Rattus norvegicus Bromodomain and WD repeat domain containing 3 (Brwd3)

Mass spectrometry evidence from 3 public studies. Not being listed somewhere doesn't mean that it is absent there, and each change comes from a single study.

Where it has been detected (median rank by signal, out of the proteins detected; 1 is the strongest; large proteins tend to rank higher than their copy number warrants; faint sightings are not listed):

heart primordium	#4800 of 7200 (1 study)
INS-1E cells	#5900 of 10000 (1 study)

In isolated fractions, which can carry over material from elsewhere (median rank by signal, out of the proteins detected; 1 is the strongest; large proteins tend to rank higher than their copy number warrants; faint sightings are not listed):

INS-1E cells, nucleus	#2600 of 9300 (1 study)

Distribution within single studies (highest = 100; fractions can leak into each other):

fractions of INS-1E cells: nucleus 100, whole 22, cytoplasm 19, membranes 16

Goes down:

membrane-enriched fraction of rat L6 myoblast cell line differentiated into myotubes; 3 days of differentiation vs undifferentiated myoblasts: 1.9x (n=3)
membrane-enriched fraction of rat L6 myoblast cell line differentiated into myotubes; 7-day myotubes vs undifferentiated myoblasts: 2.7x (n=3)

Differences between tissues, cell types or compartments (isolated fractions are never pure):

Rattus norvegicus INS-1E cells; nucleus vs total lysate: 4.4x higher (n=3)